## Pseudomonas putida adk – Adenylate kinase

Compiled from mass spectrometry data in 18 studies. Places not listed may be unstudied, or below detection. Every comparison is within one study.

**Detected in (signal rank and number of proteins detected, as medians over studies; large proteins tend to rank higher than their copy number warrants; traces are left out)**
- cultured cells; no. 210 of 2000 (17 studies, middle half 160 to 260)

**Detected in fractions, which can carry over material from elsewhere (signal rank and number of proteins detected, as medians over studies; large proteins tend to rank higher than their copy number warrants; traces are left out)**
- cultured cells, membranes; no. 210 of 2400 (1 study)

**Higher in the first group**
- engineered Pseudomonas putida KT2440 strain 2162 cells | gacA deletion vs parent strain | 2.1x (n=4)
- Pseudomonas putida KT2440 CRISPRi strains engineered for isoprenol production | CRISPRi PP_0368+PP_0528+PP_0812 vs control strain | 2.2x (n=3)
- Pseudomonas putida KT2440 CRISPRi strains engineered for isoprenol production | CRISPRi PP_0812+PP_0813+PP_1317 vs control strain | 1.6x (n=3)
- Pseudomonas putida KT2440 CRISPRi strains engineered for isoprenol production | CRISPRi PP_0812+PP_0813 vs control strain | 1.9x (n=3)
- Pseudomonas putida KT2440 CRISPRi strains engineered for isoprenol production | CRISPRi PP_0812+PP_2136 vs control strain | 1.7x (n=3)
- Pseudomonas putida KT2440 CRISPRi strains engineered for isoprenol production | CRISPRi PP_0814+PP_0815+PP_1506 vs control strain | 1.6x (n=3)

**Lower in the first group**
- Pseudomonas putida KT2440 strain HGL0496 cultured in M9 glucose medium | isoprenol vs no isoprenol | 1.8x (n=3)
- Pseudomonas putida KT2440 strain HGL0500 cultured in M9 glucose medium | isoprenol vs no isoprenol | 1.9x (n=3)
- Pseudomonas putida KT2440 strain HGL0638 cultured in M9 glucose medium | isoprenol vs no isoprenol | 2.4x (n=3)
- Pseudomonas putida KT2440 strain HGL0640 cultured in M9 glucose medium | isoprenol vs no isoprenol | 2x (n=3)
- Pseudomonas putida KT2440 wild-type strain cultures | acetate vs glucose as carbon source | 2.6x (n=3)
- Pseudomonas putida KT2440 wild-type strain cultures | glucose with acetate vs glucose alone | 1.7x (n=3)
- Pseudomonas putida KT2440 CRISPRi strains engineered for isoprenol production | CRISPRi PP_0368+PP_0751+PP_4189 vs control strain | 2.1x (n=3)
- Pseudomonas putida KT2440 CRISPRi strains engineered for isoprenol production | CRISPRi PP_0751+PP_4192 vs control strain | 1.7x (n=3)
- genome-reduced Pseudomonas putida KT2440 SEM1.4 cells grown on acetate minimal medium | acetate-evolved clone vs parental strain, both grown in 100 mM acetate | 4.9x (n=4)
- genome-reduced Pseudomonas putida KT2440 SEM1.4 cells grown on acetate minimal medium | gacA E197K and fabB L77P double mutant vs parental strain, both grown in 100 mM acetate | 2.4x (n=4)